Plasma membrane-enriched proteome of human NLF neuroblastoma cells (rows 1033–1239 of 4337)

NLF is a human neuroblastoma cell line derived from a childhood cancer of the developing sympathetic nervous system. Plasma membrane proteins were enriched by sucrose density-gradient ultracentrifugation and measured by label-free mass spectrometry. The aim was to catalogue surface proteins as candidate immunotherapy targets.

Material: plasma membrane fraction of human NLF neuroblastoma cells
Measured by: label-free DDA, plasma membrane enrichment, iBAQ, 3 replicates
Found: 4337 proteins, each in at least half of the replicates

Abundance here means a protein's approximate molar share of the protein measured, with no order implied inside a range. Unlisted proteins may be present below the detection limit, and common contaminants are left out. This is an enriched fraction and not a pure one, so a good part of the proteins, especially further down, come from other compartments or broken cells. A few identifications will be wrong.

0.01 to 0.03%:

| symbol | name |
| --- | --- |
| ABCD3 | ATP-binding cassette sub-family D member 3 |
| ABHD12 | Lysophosphatidylserine lipase ABHD12 |
| ABHD17B | Alpha/beta hydrolase domain-containing protein 17B |
| ADSL | Adenylosuccinate lyase |
| ALG5 | Dolichyl-phosphate beta-glucosyltransferase |
| ANTXR1 | Anthrax toxin receptor 1 |
| AP1M1 | AP-1 complex subunit mu-1 |
| ARFRP1 | ADP-ribosylation factor-related protein 1 |
| ARMC10 | Armadillo repeat-containing protein 10 |
| ARPC3 | Actin-related protein 2/3 complex subunit 3 |
| ATP13A1 | Endoplasmic reticulum transmembrane helix translocase |
| B2M | Beta-2-microglobulin |
| BCAT1 | Branched-chain-amino-acid aminotransferase, cytosolic |
| C1GALT1 | Glycoprotein-N-acetylgalactosamine 3-beta-galactosyltransferase 1 |
| CALHM5 | Calcium homeostasis modulator protein 5 |
| CAND1 | Cullin-associated NEDD8-dissociated protein 1 |
| CARHSP1 | Calcium-regulated heat-stable protein 1 |
| CBX3 | Chromobox protein homolog 3 |
| CDIPT | CDP-diacylglycerol--inositol 3-phosphatidyltransferase |
| CDK1 | Cyclin-dependent kinase 1 |
| CEPT1 | Choline/ethanolaminephosphotransferase 1 |
| CNN3 | Calponin-3 |
| COX17 | Cytochrome c oxidase copper chaperone |
| COX20 | Cytochrome c oxidase assembly protein COX20, mitochondrial |
| CPT1A | Carnitine O-palmitoyltransferase 1, liver isoform |
| CTHRC1 | Collagen triple helix repeat-containing protein 1 |
| CYFIP1 | Cytoplasmic FMR1-interacting protein 1 |
| DAGLB | Diacylglycerol lipase-beta |
| DBI | Acyl-CoA-binding protein |
| DCTN2 | Dynactin subunit 2 |
| DEGS1 | Sphingolipid delta(4)-desaturase DES1 |
| DHCR7 | 7-dehydrocholesterol reductase |
| DNAJA1 | DnaJ homolog subfamily A member 1 |
| DOLPP1 | Dolichyldiphosphatase 1 |
| DYNLRB1/DYNLRB2 | Dynein light chain roadblock-type 1 |
| EIF2S1 | Eukaryotic translation initiation factor 2 subunit 1 |
| EIF3M | Eukaryotic translation initiation factor 3 subunit M |
| ELOB | Elongin-B |
| EPN1 | Epsin-1 |
| EPRS1 | Bifunctional glutamate/proline--tRNA ligase |
| EVA1B | Protein eva-1 homolog B |
| FAIM2 | Protein lifeguard 2 |
| FYN | Tyrosine-protein kinase Fyn |
| GAR1 | H/ACA ribonucleoprotein complex subunit 1 |
| GEN1 | Flap endonuclease GEN homolog 1 |
| GOLM2 | Protein GOLM2 |
| GOSR1 | Golgi SNAP receptor complex member 1 |
| GPRIN1 | G protein-regulated inducer of neurite outgrowth 1 |
| GULP1 | PTB domain-containing engulfment adapter protein 1 |
| HEXB | Beta-hexosaminidase subunit beta |
| HNRNPDL | Heterogeneous nuclear ribonucleoprotein D-like |
| HPRT1 | Hypoxanthine-guanine phosphoribosyltransferase |
| IARS1 | Isoleucine--tRNA ligase, cytoplasmic |
| KPNA2 | Importin subunit alpha-1 |
| LARS1 | Leucine--tRNA ligase, cytoplasmic |
| LEPROTL1 | Leptin receptor overlapping transcript-like 1 |
| LETM1 | Mitochondrial proton/calcium exchanger protein |
| LPCAT3 | Lysophospholipid acyltransferase 5 |
| LRP1 | Prolow-density lipoprotein receptor-related protein 1 |
| MARS1 | Methionine--tRNA ligase, cytoplasmic |
| MFGE8 | Lactadherin |
| MFSD1 | Lysosomal dipeptide transporter MFSD1 |
| MMP15 | Matrix metalloproteinase-15 |
| MT-ND1 | NADH-ubiquinone oxidoreductase chain 1 |
| MT-ND4 | NADH-ubiquinone oxidoreductase chain 4 |
| MTAP | S-methyl-5'-thioadenosine phosphorylase |
| MYDGF | Myeloid-derived growth factor |
| NCKAP1 | Nck-associated protein 1 |
| NDUFB3 | NADH dehydrogenase [ubiquinone] 1 beta subcomplex subunit 3 |
| NUP62 | Nuclear pore glycoprotein p62 |
| ORMDL3 | ORM1-like protein 3 |
| P4HA1 | Prolyl 4-hydroxylase subunit alpha-1 |
| PABPC1 | Polyadenylate-binding protein 1 |
| PCOLCE | Procollagen C-endopeptidase enhancer 1 |
| PCYOX1L | Prenylcysteine oxidase 1-like |
| PFDN6 | Prefoldin subunit 6 |
| PIGK | GPI-anchor transamidase |
| PIGS | GPI-anchor transamidase component PIGS |
| PODXL | Podocalyxin |
| PSEN1 | Presenilin-1 |
| PSMB1 | Proteasome subunit beta type-1 |
| PSMB2 | Proteasome subunit beta type-2 |
| PSMB5 | Proteasome subunit beta type-5 |
| RAB8A | Ras-related protein Rab-8A |
| RBM3 | RNA-binding protein 3 |
| RHOT2 | Mitochondrial Rho GTPase 2 |
| SCFD1 | Sec1 family domain-containing protein 1 |
| SCRN1 | Secernin-1 |
| SDC1 | Syndecan-1 |
| SDHC | Succinate dehydrogenase cytochrome b560 subunit, mitochondrial |
| SELENOF | Selenoprotein F |
| SF3B6 | Splicing factor 3B subunit 6 |
| SH3GL1 | Endophilin-A2 |
| SLC12A7 | Solute carrier family 12 member 7 |
| SLC25A1 | Tricarboxylate transport protein, mitochondrial |
| SLC25A11 | Mitochondrial 2-oxoglutarate/malate carrier protein |
| SLC30A1 | Proton-coupled zinc antiporter SLC30A1 |
| SLC38A9 | Neutral amino acid transporter 9 |
| SLC52A2 | Solute carrier family 52, riboflavin transporter, member 2 |
| SRSF10 | Serine/arginine-rich splicing factor 10 |
| STRA6 | Receptor for retinol uptake STRA6 |
| SUMF2 | Inactive C-alpha-formylglycine-generating enzyme 2 |
| SV2A | Synaptic vesicle glycoprotein 2A |
| TARDBP | TAR DNA-binding protein 43 |
| TBL2 | Transducin beta-like protein 2 |
| TM9SF1 | Transmembrane 9 superfamily member 1 |
| TMEM127 | Transmembrane protein 127 |
| TMEM41A | Transmembrane protein 41A |
| TMEM63B | Mechanosensitive cation channel TMEM63B |
| TOMM5 | Mitochondrial import receptor subunit TOM5 homolog |
| TOMM6 | Mitochondrial import receptor subunit TOM6 homolog |
| TPI1 | Triosephosphate isomerase |
| UFSP2 | Ufm1-specific protease 2 |
| UQCRFS1/UQCRFS1P1 | Cytochrome b-c1 complex subunit Rieske, mitochondrial |
| UQCRQ | Cytochrome b-c1 complex subunit 8 |
| VKORC1L1 | Vitamin K epoxide reductase complex subunit 1-like protein 1 |
| VPS35 | Vacuolar protein sorting-associated protein 35 |
| XPR1 | Solute carrier family 53 member 1 |
| XXYLT1 | Xyloside xylosyltransferase 1 |
| YIPF3 | Protein YIPF3 |

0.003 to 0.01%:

| gene | protein |
| --- | --- |
| ABI2 | Abl interactor 2 |
| ACAD9 | Complex I assembly factor ACAD9, mitochondrial |
| ADGRE5 | Adhesion G protein-coupled receptor E5 |
| AIMP1 | Aminoacyl tRNA synthase complex-interacting multifunctional protein 1 |
| AIMP2 | Aminoacyl tRNA synthase complex-interacting multifunctional protein 2 |
| ANTXR2 | Anthrax toxin receptor 2 |
| APOO | MICOS complex subunit MIC26 |
| ATL2 | Atlastin-2 |
| ATP7A | Copper-transporting ATPase 1 |
| BAG6 | Large proline-rich protein BAG6 |
| BLOC1S1 | Biogenesis of lysosome-related organelles complex 1 subunit 1 |
| CAD | Multifunctional protein CAD |
| CAMK2D | Calcium/calmodulin-dependent protein kinase type II subunit delta |
| CDK5RAP3 | CDK5 regulatory subunit-associated protein 3 |
| CHORDC1 | Cysteine and histidine-rich domain-containing protein 1 |
| COX7A2L | Cytochrome c oxidase subunit 7A2-like, mitochondrial |
| CSE1L | Exportin-2 |
| CSRP2 | Cysteine and glycine-rich protein 2 |
| DARS1 | Aspartate--tRNA ligase, cytoplasmic |
| DBNL | Drebrin-like protein |
| EHD1 | EH domain-containing protein 1 |
| EIF3B | Eukaryotic translation initiation factor 3 subunit B |
| EIF3F | Eukaryotic translation initiation factor 3 subunit F |
| FADS1 | Acyl-CoA (8-3)-desaturase |
| FAM241A | Uncharacterized protein FAM241A |
| FAM3C | Protein FAM3C |
| FMNL2 | Formin-like protein 2 |
| FZD2 | Frizzled-2 |
| GAGE2D/GAGE2A/GAGE2B/… | G antigen 2D |
| GGH | Gamma-glutamyl hydrolase |
| GNPDA1 | Glucosamine-6-phosphate deaminase 1 |
| GOLM1 | Golgi membrane protein 1 |
| GTPBP4 | GTP-binding protein 4 |
| HGS | Hepatocyte growth factor-regulated tyrosine kinase substrate |
| HSPA9 | Stress-70 protein, mitochondrial |
| LRPAP1 | Alpha-2-macroglobulin receptor-associated protein |
| LSM2 | U6 snRNA-associated Sm-like protein LSm2 |
| MAGT1 | Dolichyl-diphosphooligosaccharide--protein glycosyltransferase subunit MAGT1 |
| MAP4 | Microtubule-associated protein 4 |
| MAT2A | S-adenosylmethionine synthase isoform type-2 |
| MGAT2 | Alpha-1,6-mannosyl-glycoprotein 2-beta-N-acetylglucosaminyltransferase |
| MGST3 | Glutathione S-transferase 3, mitochondrial |
| NDUFAF2 | NADH dehydrogenase [ubiquinone] 1 alpha subcomplex assembly factor 2 |
| NDUFB11 | NADH dehydrogenase [ubiquinone] 1 beta subcomplex subunit 11, mitochondrial |
| NDUFV3 | NADH dehydrogenase [ubiquinone] flavoprotein 3, mitochondrial |
| PACSIN3 | Protein kinase C and casein kinase substrate in neurons protein 3 |
| PDCD6IP | Programmed cell death 6-interacting protein |
| PFDN2 | Prefoldin subunit 2 |
| PICALM | Phosphatidylinositol-binding clathrin assembly protein |
| PPA1 | Inorganic pyrophosphatase |
| PRDX5 | Peroxiredoxin-5, mitochondrial |
| PRKDC | DNA-dependent protein kinase catalytic subunit |
| PRPF8 | Pre-mRNA-processing-splicing factor 8 |
| PSMC2 | 26S proteasome regulatory subunit 7 |
| PSMD13 | 26S proteasome non-ATPase regulatory subunit 13 |
| PVR | Poliovirus receptor |
| RAB34 | Ras-related protein Rab-34 |
| RAB4A | Ras-related protein Rab-4A |
| RBM8A | RNA-binding protein 8A |
| REEP5 | Receptor expression-enhancing protein 5 |
| RSL1D1 | Ribosomal L1 domain-containing protein 1 |
| SDF2 | Stromal cell-derived factor 2 |
| SF3B1 | Splicing factor 3B subunit 1 |
| SGPL1 | Sphingosine-1-phosphate lyase 1 |
| SLC10A4 | Sodium/bile acid cotransporter 4 |
| SLC39A9 | Zinc transporter ZIP9 |
| SLITRK6 | SLIT and NTRK-like protein 6 |
| SNAP25 | Synaptosomal-associated protein 25 |
| SOAT1 | Sterol O-acyltransferase 1 |
| SPTLC2 | Serine palmitoyltransferase 2 |
| SRSF4 | Serine/arginine-rich splicing factor 4 |
| STARD3 | StAR-related lipid transfer protein 3 |
| STX16 | Syntaxin-16 |
| STX6 | Syntaxin-6 |
| SURF1 | Surfeit locus protein 1 |
| TBCB | Tubulin-folding cofactor B |
| THSD7A | Thrombospondin type-1 domain-containing protein 7A |
| TMEM128 | Transmembrane protein 128 |
| TRIP13 | Pachytene checkpoint protein 2 homolog |
| UBQLN1 | Ubiquilin-1 |
| UGP2 | UTP--glucose-1-phosphate uridylyltransferase |
| USP5 | Ubiquitin carboxyl-terminal hydrolase 5 |
| VAMP4 | Vesicle-associated membrane protein 4 |
| VMA12 | Vacuolar ATPase assembly protein VMA12 |
| VPS45 | Vacuolar protein sorting-associated protein 45 |
| YIPF2 | Protein YIPF2 |
| ZW10 | Centromere/kinetochore protein zw10 homolog |